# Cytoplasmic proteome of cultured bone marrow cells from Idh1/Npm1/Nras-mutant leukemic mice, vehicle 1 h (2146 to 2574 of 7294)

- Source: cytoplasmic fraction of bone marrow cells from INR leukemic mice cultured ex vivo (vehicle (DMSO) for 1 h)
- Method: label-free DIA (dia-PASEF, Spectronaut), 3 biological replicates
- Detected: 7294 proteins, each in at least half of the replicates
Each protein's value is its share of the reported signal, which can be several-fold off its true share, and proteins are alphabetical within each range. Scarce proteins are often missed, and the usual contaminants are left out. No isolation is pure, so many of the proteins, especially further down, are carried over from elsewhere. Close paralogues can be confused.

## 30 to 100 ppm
Aamdc [Q8R0P4]: known location: cytoplasm; Acap1 [Q8K2H4]: known location: recycling endosome membrane; Acap2 [Q6ZQK5]: known location: endosome membrane and cell membrane; Afg2a [Q3UMC0]: known location: cytoplasm and mitochondrion; Ahcyl1 [Q80SW1]: known location: endoplasmic reticulum and cytoplasm; Aldoc [P05063]; Ampd3 [O08739]; Anapc2 [Q8BZQ7]; Anapc4 [Q91W96]: known location: nucleus; Anln [Q8K298]: known location: nucleus and cytoplasm; Aqr [Q8CFQ3]: known location: nucleus and nucleoplasm.
Arf2 [Q8BSL7]: known location: Golgi; Arfgef1 [G3X9K3]: known location: cytoplasm and perinuclear region; Arhgap18 [Q8K0Q5]: known location: cytoplasm; Arhgap26 [Q6ZQ82]: known location: cell junction and focal adhesion; Arhgef10l [A2AWP8]: known location: cytoplasm; Arl8a [Q8VEH3]: known location: late endosome membrane and lysosome; Armc8 [Q9DBR3]: known location: nucleus and cytoplasm; Armt1 [A6H630]; Asap1 [Q9QWY8]: known location: cytoplasm and membrane; Asf1a [Q9CQE6]: known location: nucleus and chromosome; Atad2 [Q8CDM1]: known location: nucleus.
Atg5 [Q99J83]: known location: cytoplasm and preautophagosomal structure membrane; Atp1b3 [P97370]: known location: apical cell membrane and basolateral cell membrane; Atp2a2 [O55143]: known location: endoplasmic reticulum and sarcoplasmic reticulum membrane; Baz2a [Q91YE5]: known location: nucleus and nucleolus; Bcl7a [Q9CXE2]; Bin3 [Q9JI08]: known location: cytoplasm and cytoskeleton; Bloc1s2 [Q9CWG9]: known location: cytoplasm and cytoskeleton; Bop1 [P97452]: known location: nucleus and nucleolus; Bphl [Q8R164]: known location: mitochondrion; Brd2 [Q7JJ13]: known location: nucleus and chromosome; Brd4 [Q9ESU6]: known location: nucleus and chromosome.
C2cd5 [Q7TPS5]: known location: cytoplasmic vesicle membrane and cytoplasm; C3 [P01027]: known location: secreted and cell surface; Camk1d [Q8BW96]: known location: cytoplasm and nucleus; Camkk2 [Q8C078]: known location: nucleus and cytoplasm; Carhsp1 [Q9CR86]: known location: cytoplasm and p-body; Carm1 [Q9WVG6]: known location: nucleus and cytoplasm; Cbx1 [P83917]: known location: nucleus; Ccdc124 [Q9D8X2]: known location: cytoplasm and cytoskeleton; Ccdc25 [Q78PG9]: known location: cell membrane and endomembrane system; Ccdc6 [D3YZP9]: known location: cytoplasm and cytoskeleton; Ccdc9 [Q8VC31].
Ccnd3 [P30282]: known location: nucleus and cytoplasm; Cd14 [P10810]: known location: cell membrane and secreted; Cd177 [Q8R2S8]: known location: cell membrane; Cd48 [P18181]: known location: cell membrane and membrane raft; Cdc23 [Q8BGZ4]; Cdc73 [Q8JZM7]: known location: nucleus; Cdk9 [Q99J95]: known location: nucleus and cytoplasm; Cdkn2aip [Q8BI72]: known location: nucleus and nucleoplasm; Cdkn2aipnl [Q9D211]; Cert1 [Q9EQG9]: known location: cytoplasm and Golgi; Cetn2 [Q9R1K9]: known location: cytoplasm and cytoskeleton.
Cfap20 [Q8BTU1]: known location: nucleus and cytoplasm; Chd1 [P40201]: known location: nucleus and cytoplasm; Chil4 [Q91Z98]: known location: secreted and cytoplasm; Chm [Q9QXG2]: known location: cytoplasm and cytosol; Chrac1 [Q9JKP8]: known location: nucleus; Chuk [Q60680]: known location: cytoplasm and nucleus; Churc1 [Q6DG52]; Ciao1 [Q99KN2]: known location: cytoplasm; Ciao2a [Q9DCL2]: known location: cytoplasm; Ciao2b [Q9D187]: known location: nucleus and cytoplasm; Cit [P49025]: known location: cytoplasm.
Cks2 [P56390]; Cnot2 [Q8C5L3]: known location: cytoplasm and nucleus; Cog1 [Q9Z160]: known location: Golgi; Cog7 [Q3UM29]: known location: Golgi; Commd10 [Q8JZY2]: known location: cytoplasm and nucleus; Commd6 [Q3V4B5]: known location: nucleus and cytoplasm; Cox6c [Q9CPQ1]: known location: mitochondrion; Cpsf2 [O35218]: known location: nucleus; Crnkl1 [P63154]: known location: nucleus; Crot [Q9DC50]: known location: peroxisome; Crtc2 [Q3U182]: known location: cytoplasm and nucleus.
Csnk1d [Q9DC28]: known location: cytoplasm and nucleus; Cutc [Q9D8X1]: known location: cytoplasm and nucleus; Cwf19l2 [Q8BG79]; Dctpp1 [Q9QY93]: known location: cytoplasm and cytosol; Dcun1d5 [Q9CXV9]: known location: nucleus and cytoplasm; Ddx20 [Q9JJY4]: known location: cytoplasm and nucleus; Ddx41 [Q91VN6]: known location: nucleus and cytoplasm; Dennd4b [Q3U1Y4]: known location: Golgi; Dgkz [Q80UP3]: known location: nucleus and cytoplasm; Dld [O08749]: known location: mitochondrion and nucleus; Dna2 [Q6ZQJ5]: known location: nucleus and mitochondrion.
Dnaaf10 [Q8BGF3]: known location: dynein axonemal particle; Dnajb6 [O54946]: known location: cytoplasm and perinuclear region; Dnajc17 [Q91WT4]: known location: cytoplasm and nucleus; Dohh [Q99LN9]; Dvl2 [Q60838]: known location: cell membrane and cytoplasm; Dym [Q8CHY3]: known location: cytoplasm and Golgi; Dync1li2 [Q6PDL0]: known location: cytoplasm and cytoskeleton; Dynll2 [Q9D0M5]: known location: cytoplasm and cytoskeleton; Ech1 [O35459]: known location: mitochondrion and peroxisome; Eea1 [Q8BL66]: known location: cytoplasm and early endosome membrane; Eed [Q921E6]: known location: nucleus and chromosome.
Eef1akmt2 [Q9D853]: known location: cytoplasm and nucleus; Eefsec [Q9JHW4]: known location: cytoplasm and nucleus; Eif1ad [Q3THJ3]: known location: nucleus; Eif2ak2 [Q03963]: known location: cytoplasm and nucleus; Eif2b1 [Q99LC8]: known location: cytoplasm and cytosol; Eif4g3 [Q80XI3]; Elmo2 [Q8BHL5]: known location: cytoplasm and cytosol; Eloa [Q8CB77]: known location: nucleus; Elp2 [Q91WG4]: known location: cytoplasm and nucleus; Emb [P21995]: known location: cell membrane and synapse; Eml3 [Q8VC03]: known location: cytoplasm and cytoskeleton.
Erc1 [Q99MI1]: known location: cytoplasm and cytoskeleton; Ercc6l [Q8BHK9]: known location: chromosome and centromere; Erg [P81270]: known location: nucleus and cytoplasm; Eri1 [Q7TMF2]: known location: cytoplasm and nucleus; Erp44 [Q9D1Q6]: known location: endoplasmic reticulum; Exoc2 [Q9D4H1]: known location: midbody and midbody ring; Exoc3 [Q6KAR6]: known location: cytoplasm and perinuclear region; Exoc4 [O35382]: known location: midbody and midbody ring; Exoc5 [Q3TPX4]: known location: cytoplasm and midbody; Exoc8 [Q6PGF7]: known location: cytoplasm and perinuclear region; Exosc10 [P56960]: known location: cytoplasm and nucleus.
Exosc3 [Q7TQK4]: known location: cytoplasm and nucleus; Eya3 [P97480]: known location: cytoplasm and nucleus; Fcer1g [P20491]: known location: cell membrane; Fcho1 [Q8K285]: known location: membrane and clathrin-coated pit; Fgr [P14234]: known location: cell membrane and cell projection; Fhip2a [Q8CDM8]; Fibp [Q9JI19]: known location: nucleus and endomembrane system; Fkbp15 [Q6P9Q6]: known location: cytoplasm and cell projection; Fkbp2 [P45878]: known location: endoplasmic reticulum; Fmr1 [P35922]: known location: cytoplasm and cytoplasmic ribonucleoprotein granule; Foxk1 [P42128]: known location: nucleus and cytoplasm.
Fry [E9Q8I9]: known location: cytoplasm and cytoskeleton; Gabarapl2 [P60521]: known location: cytoplasmic vesicle and autophagosome; Gabpb2 [P81069]: known location: nucleus; Galt [Q03249]; Gbp2 [Q9Z0E6]: known location: cytoplasmic vesicle membrane and Golgi; Gca [Q8VC88]: known location: cytoplasm and cytoplasmic granule membrane; Gemin5 [Q8BX17]: known location: nucleus and nucleoplasm; Gga2 [Q6P5E6]: known location: Golgi and endosome membrane; Gid8 [Q9D7M1]: known location: cytoplasm and nucleus; Gigyf2 [Q6Y7W8]; Gins2 [Q9D600]: known location: nucleus and chromosome.
Gk [Q64516]: known location: mitochondrion and nucleus; Glul [P15105]: known location: cytoplasm and cytosol; Golph3 [Q9CRA5]: known location: Golgi and mitochondrion; Golph3l [Q8R088]: known location: Golgi; Gpkow [Q56A08]: known location: nucleus; Grk6 [O70293]: known location: membrane; Gtf2a2 [Q80ZM7]: known location: nucleus; H2ac21 [Q64522]: known location: nucleus and chromosome; Haus4 [Q8BFT2]: known location: cytoplasm and cytoskeleton; Hdac3 [O88895]: known location: nucleus and chromosome; Hdgfl2 [Q3UMU9]: known location: cytoplasm and nucleus.
Hectd3 [Q3U487]: known location: cytoplasm and perinuclear region; Helz2 [E9QAM5]: known location: cytoplasm; Herc6 [F2Z461]: known location: cytoplasm and cytosol; Hpse [Q6YGZ1]: known location: lysosome and secreted; Hs1bp3 [Q3TC93]; Hspa9 [P38647]: known location: mitochondrion and nucleus; Htt [P42859]: known location: cytoplasm and nucleus; Hyou1 [Q9JKR6]: known location: endoplasmic reticulum; Hypk [Q9CR41]: known location: nucleus and cytoplasm; Ifi30 [Q9ESY9]: known location: secreted and lysosome; Ifih1 [Q8R5F7]: known location: cytoplasm and nucleus.
Ifitm3 [Q9CQW9]: known location: cell membrane and late endosome membrane; Ifrd2 [Q9D8U0]; Ilf2 [Q9CXY6]: known location: nucleus and nucleolus; Inpp1 [P49442]; Inpp5b [Q8K337]: known location: cytoplasm and cytosol; Ints11 [Q9CWS4]: known location: nucleus and cytoplasm; Ints9 [Q8K114]: known location: nucleus and cytoplasm; Irak3 [Q8K4B2]: known location: cytoplasm and nucleus; Irgq [Q8VIM9]: known location: lysosome and cytoplasmic vesicle; Itgal [P24063]: known location: cell membrane; Katna1 [Q9WV86]: known location: cytoplasm and midbody.
Kcnab1 [P63143]: known location: cytoplasm and membrane; Kdm1a [Q6ZQ88]: known location: nucleus and chromosome; Kif11 [Q6P9P6]: known location: cytoplasm and cytoskeleton; Kif18b [Q6PFD6]: known location: nucleus and cytoplasm; Kif20a [P97329]: known location: Golgi and cytoplasm; Klc2 [O88448]: known location: cytoplasm and cytoskeleton; Klf13 [Q9JJZ6]: known location: nucleus; Kpna1 [Q60960]: known location: cytoplasm and nucleus; Kpna6 [O35345]: known location: cytoplasm; Lage3 [Q9CR70]: known location: cytoplasm and nucleus; Leng8 [Q8CBY3].
Lmna [P48678]: known location: nucleus and nucleoplasm; Lnpep [Q8C129]: known location: cell membrane and endomembrane system; Lpxn [Q99N69]: known location: cytoplasm and cell junction; Lrch3 [Q8BVU0]: known location: cytoplasm; Lrrc14 [Q8VC16]: known location: cytoplasm; Lsm1 [Q8VC85]: known location: cytoplasm and p-body; Ltn1 [Q6A009]: known location: cytoplasm and cytosol; Man2b2 [O54782]: known location: secreted; Map3k20 [Q9ESL4]: known location: cytoplasm and nucleus; Map3k5 [O35099]: known location: cytoplasm and endoplasmic reticulum; Mapk9 [Q9WTU6]: known location: cytoplasm and nucleus.
Mark2 [Q05512]: known location: cell membrane and lateral cell membrane; Maz [P56671]: known location: nucleus; Me2 [Q99KE1]: known location: mitochondrion; Mea1 [Q64327]; Mepce [Q8K3A9]: known location: nucleus; Mettl1 [Q9Z120]: known location: nucleus; Mettl2 [Q8BMK1]: known location: cytoplasm; Mid1ip1 [Q9CQ20]: known location: nucleus and cytoplasm; Mindy3 [Q9CV28]: known location: nucleus; Mpst [Q99J99]: known location: cytoplasm and mitochondrion; Mre11 [Q61216]: known location: nucleus and chromosome.
Mrfap1 [Q9CQL7]: known location: nucleus and cytoplasm; Mtmr6 [Q8VE11]: known location: cytoplasm and endoplasmic reticulum; Mtr [A6H5Y3]: known location: cytoplasm; Mvb12a [Q78HU3]: known location: cytoplasm and cytoskeleton; Mvk [Q9R008]: known location: cytoplasm and peroxisome; Naaa [Q9D7V9]: known location: lysosome and membrane; Nacc1 [Q7TSZ8]: known location: nucleus and cytoplasm; Napg [Q9CWZ7]: known location: membrane and Golgi; Nat2 [P50295]: known location: cytoplasm; Naxd [Q9CZ42]: known location: mitochondrion; Nbeal2 [Q6ZQA0]: known location: endoplasmic reticulum.
Ncaph [Q8C156]: known location: nucleus and cytoplasm; Ncdn [Q9Z0E0]: known location: cytoplasm and cytosol; Nck1 [Q99M51]: known location: cytoplasm and endoplasmic reticulum; Nelfe [P19426]: known location: nucleus and chromosome; Nemf [Q8CCP0]: known location: cytoplasm and cytosol; Nfyc [P70353]: known location: nucleus; Nin [Q61043]: known location: cytoplasm and cytoskeleton; Nipbl [Q6KCD5]: known location: nucleus and chromosome; Nisch [Q80TM9]: known location: cell membrane and cytoplasm; Nit1 [Q8VDK1]: known location: mitochondrion and cytoplasm; Nln [Q91YP2]: known location: mitochondrion and cytoplasm.
Nmi [O35309]: known location: cytoplasm and nucleus; Nob1 [Q8BW10]: known location: nucleus; Nol9 [Q3TZX8]: known location: nucleus and nucleolus; Nr2c2ap [Q3TV70]: known location: nucleus; Nr3c1 [P06537]: known location: cytoplasm and nucleus; Nt5c3b [Q3UFY7]: known location: cytoplasm; Nubp1 [Q9R060]: known location: cytoplasm and nucleus; Nudt14 [Q9D142]: known location: cytoplasm; Nudt16l1 [Q8VHN8]: known location: nucleus; Nufip2 [Q5F2E7]: known location: nucleus and cytoplasm; Nup58 [Q8R332]: known location: nucleus and nuclear pore complex.
Nup88 [Q8CEC0]: known location: nucleus and nuclear pore complex; Nxf1 [Q99JX7]: known location: nucleus and nucleoplasm; Oas3 [Q8VI93]: known location: cytoplasm and nucleus; Osbpl11 [Q8CI95]: known location: late endosome membrane and Golgi; Ovca2 [Q9D7E3]; Oxr1 [Q4KMM3]: known location: mitochondrion and nucleus; Padi4 [Q9Z183]: known location: cytoplasm and nucleus; Pals2 [Q9JLB0]: known location: membrane; Parg [O88622]: known location: nucleus; Parn [Q8VDG3]: known location: nucleus and cytoplasm; Parp4 [E9PYK3]: known location: cytoplasm and nucleus.
Paxbp1 [P58501]: known location: nucleus; Pbk [Q9JJ78]; Pctp [P53808]: known location: cytoplasm; Pcyt2 [Q922E4]; Pdcl [Q9DBX2]: known location: cell projection and cilium; Pde4dip [Q80YT7]: known location: cytoplasm and cytoskeleton; Pdlim2 [Q8R1G6]: known location: cytoplasm and cytoskeleton; Pea15 [Q62048]: known location: cytoplasm; Pelp1 [Q9DBD5]: known location: nucleus and nucleolus; Pgghg [Q8BP56]; Pgm2l1 [Q8CAA7]: known location: cytoplasm and cytosol.
Phf2 [Q9WTU0]: known location: nucleus and nucleolus; Picalm [Q7M6Y3]: known location: cell membrane and membrane; Pik3cd [O35904]: known location: cytoplasm; Pip4k2c [Q91XU3]: known location: endoplasmic reticulum and cytoplasm; Pir [Q9D711]: known location: nucleus and cytoplasm; Pla2g15 [Q8VEB4]: known location: secreted and lysosome; Plcl2 [Q8K394]: known location: cytoplasm; Pld3 [O35405]: known location: endoplasmic reticulum and lysosome; Pole3 [Q9JKP7]: known location: nucleus; Polr2h [Q923G2]: known location: nucleus and nucleolus; Ppil3 [Q9D6L8].
Ppil4 [Q9CXG3]: known location: nucleus; Ppip5k2 [Q6ZQB6]: known location: cytoplasm and cytosol; Ppp1r12c [Q3UMT1]: known location: cytoplasm and cytoskeleton; Ppp1r9b [Q6R891]: known location: cytoplasm and cytoskeleton; Ppp2r2d [Q925E7]: known location: cytoplasm; Ppp4r1 [Q8K2V1]; Prdm1 [Q60636]: known location: nucleus and cytoplasm; Prkab1 [Q9R078]; Prkd3 [Q8K1Y2]: known location: cytoplasm and membrane; Prmt3 [Q922H1]: known location: cytoplasm and cytosol; Prpf38a [Q4FK66]: known location: nucleus.
Prune1 [Q8BIW1]: known location: cytoplasm and nucleus; Psmd10 [Q9Z2X2]: known location: cytoplasm and nucleus; Psme4 [Q5SSW2]: known location: cytoplasm and cytosol; Pter [Q60866]: known location: cytoplasm and cytosol; Ptpn12 [P35831]: known location: cytoplasm and cell junction; Ptpn18 [Q61152]: known location: nucleus and cytoplasm; Pxk [Q8BX57]: known location: cytoplasm and cell membrane; Qki [Q9QYS9]: known location: cytoplasm and nucleus; Qsox1 [Q8BND5]: known location: Golgi and secreted; Rab11fip1 [Q9D620]: known location: recycling endosome and cytoplasmic vesicle; Rab2a [P53994]: known location: endoplasmic reticulum and melanosome.
Rab5a [Q9CQD1]: known location: cell membrane and early endosome membrane; Rabep2 [Q91WG2]: known location: cytoplasm and early endosome; Rabl6 [Q5U3K5]: known location: nucleus and cytoplasm; Raf1 [Q99N57]: known location: cytoplasm and cell membrane; Rap1gap2 [Q5SVL6]: known location: cytoplasm; Rasa3 [Q60790]; Rassf5 [Q5EBH1]: known location: cytoplasm and cytoskeleton; Rbbp9 [O88851]; Rbks [Q8R1Q9]: known location: cytoplasm and nucleus; Rbm10 [Q99KG3]: known location: nucleus; Rbm5 [Q91YE7]: known location: nucleus.
Rbm7 [Q9CQT2]: known location: nucleus and nucleoplasm; Rbpj [P31266]: known location: nucleus and cytoplasm; Rfc3 [Q8R323]: known location: nucleus; Rgs18 [Q99PG4]: known location: cytoplasm; Rheb [Q921J2]: known location: endomembrane system and lysosome; Rilpl2 [Q99LE1]: known location: cytoplasm and cytosol; Rnaseh2a [Q9CWY8]: known location: nucleus; Rnaseh2c [Q9CQ18]: known location: nucleus; Rnf20 [Q5DTM8]: known location: nucleus; Rngtt [O55236]: known location: nucleus; Rock2 [P70336]: known location: cytoplasm and cell membrane.
Rpap1 [Q80TE0]: known location: nucleus; Rpap3 [Q9D706]; Rpe [Q8VEE0]; Rsl1d1 [Q8BVY0]: known location: nucleus and nucleolus; Rsrc2 [A2RTL5]; Runx2 [Q08775]: known location: nucleus and cytoplasm; Rwdd1 [Q9CQK7]; Sap30bp [Q02614]: known location: nucleus; Sar1b [Q9CQC9]: known location: endoplasmic reticulum and Golgi; Sbf1 [Q6ZPE2]: known location: cytoplasm and perinuclear region; Sbno2 [Q7TNB8].
Scfd1 [Q8BRF7]: known location: cytoplasm and endoplasmic reticulum; Sdad1 [Q80UZ2]: known location: nucleus and nucleolus; Sec16a [E9QAT4]: known location: endoplasmic reticulum and Golgi; Senp7 [Q8BUH8]: known location: cytoplasm; Sfr1 [Q8BP27]: known location: nucleus; Smad4 [P97471]: known location: cytoplasm and nucleus; Smap [Q9R0P4]; Smap1 [Q91VZ6]: known location: cell membrane; Smarcc2 [Q6PDG5]: known location: nucleus; Smyd5 [Q3TYX3]: known location: cytoplasm; Snx15 [Q91WE1]: known location: cytoplasm and membrane.
Snx20 [Q9D2Y5]: known location: early endosome membrane and cell membrane; Snx30 [Q8CE50]: known location: early endosome membrane; Snx4 [Q91YJ2]: known location: early endosome and early endosome membrane; Son [Q9QX47]: known location: nucleus; Sp110 [Q8BVK9]: known location: nucleus; Sparc [P07214]: known location: secreted and extracellular space; Spast [Q9QYY8]: known location: membrane and endoplasmic reticulum; Specc1 [Q5SXY1]: known location: nucleus and membrane; Sphk2 [Q9JIA7]: known location: lysosome and cytoplasm; Spp1 [P10923]: known location: secreted; Stambp [Q9CQ26]: known location: nucleus and membrane.
Stap1 [Q9JM90]: known location: nucleus and cytoplasm; Strip1 [Q8C079]: known location: cytoplasm; Stx7 [O70439]: known location: early endosome membrane; Stxbp5 [Q8K400]: known location: cytoplasm and cell membrane; Stxbp6 [Q8R3T5]: known location: cytoplasm and membrane; Supt6h [Q62383]: known location: nucleus; Svil [Q8K4L3]: known location: cell membrane and cytoplasm; Sympk [Q80X82]: known location: cytoplasm and cytoskeleton; Taok1 [Q5F2E8]: known location: cytoplasm; Tax1bp3 [Q9DBG9]: known location: cytoplasm and nucleus; Tbc1d2b [Q3U0J8]: known location: early endosome.
Tbc1d8b [A3KGB4]: known location: cytoplasm and cytosol; Tbce [Q8CIV8]: known location: cytoplasm and cytoskeleton; Tbcel [Q8C5W3]: known location: cytoplasm and cytoskeleton; Tcerg1 [Q8CGF7]: known location: nucleus; Tdg [P56581]: known location: nucleus; Tfip11 [Q9ERA6]: known location: cytoplasm and nucleus; Tgtp2/Tgtp1 [Q3T9E4]: known location: cytoplasm and endoplasmic reticulum; Thada [A8C756]; Thtpa [Q8JZL3]: known location: cytoplasm; Tigar [Q8BZA9]: known location: cytoplasm and nucleus; Timeless [Q9R1X4]: known location: nucleus and chromosome.
Tjap1 [Q9DCD5]: known location: Golgi and cell junction; Tk1 [P04184]: known location: cytoplasm; Tle1 [Q62440]: known location: nucleus and cytoplasm; Tmed2 [Q9R0Q3]: known location: cytoplasmic vesicle membrane and cytoplasmic vesicle; Tnfaip2 [Q61333]; Toe1 [Q9D2E2]: known location: nucleus and nucleolus; Tpp1 [O89023]: known location: lysosome and melanosome; Tppp3 [Q9CRB6]: known location: cytoplasm and cytoskeleton; Tprkb [Q8QZZ7]: known location: cytoplasm and cytosol; Tradd [Q3U0V2]: known location: nucleus and cytoplasm; Trappc1 [Q5NCF2]: known location: Golgi and endoplasmic reticulum.
Trappc13 [Q3TIR1]; Trex1 [Q91XB0]: known location: nucleus and cytoplasm; Trim23 [Q8BGX0]: known location: cytoplasm and endomembrane system; Tsc22d4 [Q9EQN3]: known location: nucleus and cytoplasm; Tsen34 [Q8BMZ5]: known location: nucleus and nucleolus; Ttc5 [Q99LG4]: known location: nucleus and cytoplasm; Tubgcp3 [P58854]: known location: cytoplasm and cytoskeleton; Tut1 [Q8R3F9]: known location: nucleus and nucleolus; Txndc5 [Q91W90]: known location: endoplasmic reticulum; Uba3 [Q8C878]; Ube2e1 [P52482]: known location: nucleus.
Ube2h [P62257]; Ube2q1 [Q7TSS2]: known location: nucleus and cell projection; Ube2r2 [Q6ZWZ2]; Ube2v2 [Q9D2M8]; Ubl5 [Q9EPV8]: known location: cytoplasm and nucleus; Unc119 [Q9Z2R6]: known location: cytoplasm and cytoskeleton; Unc45a [Q99KD5]: known location: cytoplasm and perinuclear region; Uprt [B1AVZ0]: known location: cytoplasm and nucleus; Urm1 [Q9D2P4]: known location: cytoplasm; Uros [P51163]: known location: cytoplasm and cytosol; Usp24 [B1AY13].
Vamp8 [O70404]: known location: lysosome and late endosome membrane; Vps13c [Q8BX70]: known location: mitochondrion and lipid droplet; Vps16 [Q920Q4]: known location: late endosome membrane and lysosome; Vps26c [O35075]: known location: endosome; Washc2 [Q6PGL7]: known location: early endosome membrane and cell membrane; Wdfy3 [Q6VNB8]: known location: nucleus and cytoplasm; Wdhd1 [P59328]: known location: nucleus and nucleoplasm; Wdr18 [Q4VBE8]: known location: nucleus and nucleolus; Wdr6 [Q99ME2]: known location: cytoplasm; Wdr82 [Q8BFQ4]: known location: nucleus and chromosome; Wdr91 [Q7TMQ7]: known location: early endosome membrane and late endosome membrane.
Wipi2 [Q80W47]: known location: preautophagosomal structure membrane; Wrnip1 [Q91XU0]: known location: nucleus and cytoplasm; Xab2 [Q9DCD2]: known location: nucleus; Xrn1 [P97789]: known location: cytoplasm; Zc3h4 [Q6ZPZ3]: known location: chromosome; Zcchc8 [Q9CYA6]: known location: nucleus and nucleoplasm; Zeb2 [Q9R0G7]: known location: nucleus and chromosome; Zfr [O88532]: known location: nucleus and cytoplasm; Znf622 [Q91VY9]: known location: cytoplasm and nucleus; Znrd2 [P56873]: known location: cytoplasm; Zranb2 [Q9R020]: known location: nucleus.